## YGR017W (Uncharacterized protein YGR017W) in Saccharomyces cerevisiae [P53210]

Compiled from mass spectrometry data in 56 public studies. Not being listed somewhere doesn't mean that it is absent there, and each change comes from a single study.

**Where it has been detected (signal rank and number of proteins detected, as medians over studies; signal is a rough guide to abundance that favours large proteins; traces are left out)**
cultured cells	no. 1800 of 3600 (52 studies, middle half 1500 to 2100)

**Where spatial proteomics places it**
cytosol	yeast cells

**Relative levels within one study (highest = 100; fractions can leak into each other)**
fractions of cultured cells: 50 kDa filter retentate 100, 100 kDa filter retentate 54, 30 kDa filter retentate 19

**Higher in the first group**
Zeocin vs untreated, in wild-type cells — chromatin fraction of alpha-factor G1-arrested Saccharomyces cerevisiae cells — 1.3-fold (n=3)
desiccated and rehydrated soluble fraction vs total lysate — clarified lysate of Saccharomyces cerevisiae BY4742 cells from log-phase culture — 2.2-fold (n=3)
37 °C vs 23 °C in wild type — mitochondria isolated from Saccharomyces cerevisiae YPH499 cells — quantified only in WT 37 °C (n=4)

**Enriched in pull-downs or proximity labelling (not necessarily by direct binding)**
Hsp78-GFP pull-down vs control pull-down, both in rho0 cells — anti-GFP pull-downs from Saccharomyces cerevisiae rho0 cells lacking mitochondrial DNA grown in galactose medium — quantified only in rho0 Hsp78-GFP (n=4)
Tom6 wild-type trap-peptide pull-down vs cysteine-blocked control beads — pull-downs with peptide-coupled SulfoLink beads from cytosolic fractions of Saccharomyces cerevisiae grown on glycerol medium — 2.6-fold (n=3)
Tom6 Pfa trap-peptide pull-down vs cysteine-blocked control beads — pull-downs with peptide-coupled SulfoLink beads from cytosolic fractions of Saccharomyces cerevisiae grown on glycerol medium — 2.6-fold (n=3)